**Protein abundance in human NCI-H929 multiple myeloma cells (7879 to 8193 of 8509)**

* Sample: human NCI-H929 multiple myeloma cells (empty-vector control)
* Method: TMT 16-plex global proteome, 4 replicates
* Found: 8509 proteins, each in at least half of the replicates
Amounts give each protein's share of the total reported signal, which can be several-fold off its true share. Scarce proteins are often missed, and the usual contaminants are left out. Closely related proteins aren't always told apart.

Gene	Accession	Share (ppm)
SREK1IP1	Q8N9Q2	6.4
TEX30	Q5JUR7	6.4
SLCO4C1	Q6ZQN7	6.4
ARHGAP23	Q9P227	6.4
EEF1AKMT1	Q8WVE0	6.3
SLX4IP	Q5VYV7	6.3
BTRC	Q9Y297	6.3
FBRSL1	Q9HCM7	6.3
SLC35A1	P78382	6.3
SIX4	Q9UIU6	6.3
LTBP4	Q8N2S1	6.3
GALNT11	Q8NCW6	6.3
TP53I3	Q53FA7	6.3
IFT25	Q9Y547	6.3
BIRC3	Q13489	6.3
RFX2	P48378	6.3
CDC6	Q99741	6.3
MMP24OS	A0A0U1RRL7	6.3
FANCG	O15287	6.3
PELI1	Q96FA3	6.2
DNAJA4	Q8WW22	6.2
RGS1	Q08116	6.2
CDKN2A	Q8N726	6.2
CCND3	P30281	6.2
GOLGA1	Q92805	6.2
TRAF3IP2	O43734	6.2
BAIAP2	Q9UQB8	6.2
MED19	A0JLT2	6.2
POLE4	Q9NR33	6.2
INIP	Q9NRY2	6.2
ABTB2	Q8N961	6.2
ZNF267	Q14586	6.2
DPAGT1	Q9H3H5	6.2
C9orf72	Q96LT7	6.2
CHKA	P35790	6.1
ANAPC15	P60006	6.1
PRELID1	Q9Y255	6.1
ZDHHC9	Q9Y397	6.1
RNF138	Q8WVD3	6.1
UGT8	Q16880	6.1
REX1BD	Q96EN9	6.1
C1D	Q13901	6.1
SLC25A53	Q5H9E4	6.1
TMBIM1	Q969X1	6.1
ADGRL2	O95490	6.1
DISC1	Q9NRI5	6.1
PPP1R15B	Q5SWA1	6.1
PLA2G6	O60733	6.1
TBRG1	Q3YBR2	6.1
RBM4B/RBM4	Q9BQ04	6
FOXJ3	Q9UPW0	6
PARD6B	Q9BYG5	6
SWT1	Q5T5J6	6
CPNE2	Q96FN4	6
ZSCAN29	Q8IWY8	6
KCNN4	O15554	6
PLEKHF1	Q96S99	6
FOSB	P53539	6
CD247	P20963	6
AJAP1	Q9UKB5	6
TAF11	Q15544	5.9
HERC3	Q15034	5.9
SLC25A14	O95258	5.9
EEF1AKMT2	Q5JPI9	5.9
AGPAT2	O15120	5.9
CHN1	P15882	5.9
PTPN18	Q99952	5.9
CARD19	Q96LW7	5.9
ATF3	P18847	5.9
ADM2	Q7Z4H4	5.9
ZNF227	Q86WZ6	5.9
BRWD3	Q6RI45	5.9
WNK2	Q9Y3S1	5.9
GSKIP	Q9P0R6	5.8
PARP16	Q8N5Y8	5.8
YIPF2	Q9BWQ6	5.8
ZNF567	Q8N184	5.8
ARMC9	Q7Z3E5	5.8
TMEM50B	P56557	5.8
MTF1	Q14872	5.8
RUFY2	Q8WXA3	5.8
TPGS1	Q6ZTW0	5.8
GPR155	Q7Z3F1	5.8
CMTM7	Q96FZ5	5.8
PRKX/PRKY	P51817	5.8
FLVCR1	Q9Y5Y0	5.8
DUSP5	Q16690	5.8
PACC1	Q9H813	5.7
ZFP36	P26651	5.7
SPATA2	Q9UM82	5.7
GPN2	Q9H9Y4	5.7
SLC6A6	P31641	5.7
SLC35A5	Q9BS91	5.7
AMER1	Q5JTC6	5.7
RASSF4	Q9H2L5	5.7
PLEKHM1	Q9Y4G2	5.7
PAIP2B	Q9ULR5	5.7
TSHZ1	Q6ZSZ6	5.7
KCTD20	Q7Z5Y7	5.7
MXRA7	P84157	5.7
CHSY3	Q70JA7	5.7
B4GALT4	O60513	5.7
TRAPPC5	Q8IUR0	5.7
RESF1	Q9HCM1	5.7
TNFRSF13B	O14836	5.6
HNRNPA1L2	Q32P51	5.6
PIGX	Q8TBF5	5.6
TRIM68	Q6AZZ1	5.6
ZNF579	Q8NAF0	5.6
TMPPE	Q6ZT21	5.6
PLA2G12A	Q9BZM1	5.6
BARGIN	Q6ZT62	5.6
ARL5A	Q9Y689	5.6
ATAT1	Q5SQI0	5.6
HAGHL	Q6PII5	5.6
ZC3HAV1L	Q96H79	5.6
ANTKMT	Q9BQD7	5.6
PDLIM2	Q96JY6	5.6
BLOC1S6	Q9UL45	5.6
FAM117A	Q9C073	5.6
CCDC112	Q8NEF3	5.6
UPP2	O95045	5.6
STK36	Q9NRP7	5.5
MLF2	Q15773	5.5
CTNNAL1	Q9UBT7	5.5
RAD51B	O15315	5.5
KIAA0753	Q2KHM9	5.5
PLCB1	Q9NQ66	5.5
TRPM2	O94759	5.5
GGPS1	O95749	5.5
VHL	P40337	5.5
ZMYM5	Q9UJ78	5.5
DENND1C	Q8IV53	5.5
C14orf119	Q9NWQ9	5.5
ZBTB10	Q96DT7	5.5
GPR157	Q5UAW9	5.5
NOCT	Q9UK39	5.5
RNF111	Q6ZNA4	5.5
DUSP7	Q16829	5.5
SLC35A3	A0A1W2PR66	5.4
IFT46	Q9NQC8	5.4
PTPRJ	Q12913	5.4
BORCS8	Q96FH0	5.4
DNMT3B	Q9UBC3	5.4
VPS37C	A5D8V6	5.4
BATF	Q16520	5.4
CNN3	Q15417	5.4
CCND1	P24385	5.4
SLC45A4	Q5BKX6	5.4
ABRACL	Q9P1F3	5.4
SEMA6D	Q8NFY4	5.4
CDK14	O94921	5.4
SSX2IP	Q9Y2D8	5.3
PJA1	Q8NG27	5.3
ZNF524	Q96C55	5.3
NCKAP5	O14513	5.3
MRTFA	Q969V6	5.3
CLDN12	P56749	5.3
SORT1	Q99523	5.3
CCDC167	Q9P0B6	5.3
FAM210B	Q96KR6	5.3
ZDHHC3	Q9NYG2	5.3
NDFIP1	Q9BT67	5.3
ZNF16	P17020	5.2
WDR53	Q7Z5U6	5.2
CHPT1	Q8WUD6	5.2
IRS2	Q9Y4H2	5.2
ZNF260	Q3ZCT1	5.2
TMEM50A	O95807	5.2
GAB2	Q9UQC2	5.2
STK35	Q8TDR2	5.2
IGFALS	P35858	5.2
TRIM37	O94972	5.2
SDC4	P31431	5.2
ABITRAM	Q9NX38	5.2
MICA	Q29983	5.2
NFE2L3/NFE2/NFE2L2	Q9Y4A8	5.2
SIAH1	Q8IUQ4	5.2
ZBTB3	Q9H5J0	5.1
KAT2B	Q92831	5.1
LRP6	O75581	5.1
C1QTNF3	Q9BXJ4	5.1
POP5	Q969H6	5.1
CD96	P40200	5.1
SH2D2A	Q9NP31	5.1
MICAL2	O94851	5.1
GFI1	Q99684	5.1
PRIMPOL	Q96LW4	5.1
USP21	Q9UK80	5.1
ANKLE1	Q8NAG6	5.1
DUSP28	Q4G0W2	5.1
ALDH8A1	Q9H2A2	5.1
ZMYM1	Q5SVZ6	5.1
MIEF2	Q96C03	5.1
SH2D3A	Q9BRG2	5.1
ST3GAL4	A0A7P0RGI5	5.1
ASXL1	Q8IXJ9	5
RNF19A	Q9NV58	5
YIPF5	Q969M3	5
GID4	Q8IVV7	5
RIPOR2	Q9Y4F9	5
USP45	Q70EL2	5
ITM2A	O43736	5
ARHGEF3	Q9NR81	5
CCDC141	Q6ZP82	5
ANKRD39	Q53RE8	5
METTL2A	Q96IZ6	5
SRSF8	Q9BRL6	5
RNF187	Q5TA31	5
HPS4	Q9NQG7	5
NPL	Q9BXD5	5
HAL	P42357	5
TBC1D16	Q8TBP0	5
EOLA2/EOLA1	Q96DE9	5
SAMD12	Q8N8I0	4.9
CEP63	Q96MT8	4.9
LAMTOR4	Q0VGL1	4.9
TCN2	P20062	4.8
ZNF587/ZNF417	Q96SQ5	4.8
RXYLT1	Q9Y2B1	4.8
ZNF689	Q96CS4	4.8
DSEL	Q8IZU8	4.8
PTPRM	P28827	4.8
MNS1	Q8NEH6	4.8
YIPF4	Q9BSR8	4.8
TMEM260	Q9NX78	4.8
SRR	Q9GZT4	4.8
LRRC45	Q96CN5	4.8
TMEM104	Q8NE00	4.8
ANKH	Q9HCJ1	4.7
CDS1	Q92903	4.7
ACTMAP	Q5BKX5	4.7
RGL2/RALGDS	O15211	4.7
SNX13	Q9Y5W8	4.7
GNG10	P50151	4.7
GDE1	Q9NZC3	4.7
ADAMTS13	Q76LX8	4.7
SLITRK5	O94991	4.7
CEACAM1/CEACAM8	P13688	4.7
TSPAN3	O60637	4.7
ZNF839	A8K0R7	4.7
NRIP1	P48552	4.7
F8	P00451	4.7
CCND2	P30279	4.7
PIM2	Q9P1W9	4.7
POLE2	P56282	4.7
TNFSF9	P41273	4.7
CELSR3	Q9NYQ7	4.7
DEGS1	O15121	4.7
NAP1L5	Q96NT1	4.7
EIF4E3	Q8N5X7	4.6
LYSMD2	Q8IV50	4.6
POSTN	Q15063	4.6
AMDHD1	Q96NU7	4.6
ENTREP3	P81408	4.6
FAM89B	Q8N5H3	4.6
MSL3B	P0C860	4.6
STARD3NL	O95772	4.6
RAB42	Q8N4Z0	4.6
GPR180	Q86V85	4.6
KLHL26	Q53HC5	4.5
TLR9	Q9NR96	4.5
NRBF2	Q96F24	4.5
PRKCZ	Q05513	4.5
CBR3	O75828	4.5
ROBO3	Q96MS0	4.5
TMEM167A	Q8TBQ9	4.5
GAS2L1	Q99501	4.5
RFFL	Q8WZ73	4.5
GRAMD1C	Q8IYS0	4.5
TSPYL4	Q9UJ04	4.5
TBC1D22B	Q9NU19	4.5
RHOF	Q9HBH0	4.5
EID2	Q8N6I1	4.5
ZFP1	Q6P2D0	4.5
CTSV	O60911	4.5
ZDHHC8	Q9ULC8	4.4
TRIM46	Q7Z4K8	4.4
ASAP2	O43150	4.4
ZNF286A/ZNF286B	Q9HBT8	4.4
CCNQ	Q8N1B3	4.4
BOD1	Q96IK1	4.4
IFT52	Q9Y366	4.4
GAGE1/GAGE4/GAGE12F/…	P0DTW1	4.4
PIGA	P37287	4.4
TPGS2	Q68CL5	4.4
STAMBPL1	Q96FJ0	4.4
SPOP	O43791	4.4
PRMT6	Q96LA8	4.4
USP40	Q9NVE5	4.4
RGP1	Q92546	4.4
IGF1	P05019	4.3
TRIM62	Q9BVG3	4.3
EYA1	Q99502	4.3
CFAP418	Q96NL8	4.3
GPAT2	Q6NUI2	4.3
ZCCHC2	Q9C0B9	4.3
VOPP1	Q96AW1	4.3
C6orf136	Q5SQH8	4.3
PER2	O15055	4.3
NFKBIA	P25963	4.3
RC3H2	Q9HBD1	4.3
NDUFB2	O95178	4.2
IL10RB	Q08334	4.2
NFATC1	O95644	4.2
CREB3L2/CREB3L1	Q70SY1	4.2
TASL	Q9HAI6	4.2
PROS1	P07225	4.2
SULT1E1	P49888	4.2
SIGMAR1	Q99720	4.2
LACC1	Q8IV20	4.2
CDKN2D	P55273	4.1
CDPF1	Q6NVV7	4.1
SRGAP3	O43295	4.1
MARCHF6	O60337	4.1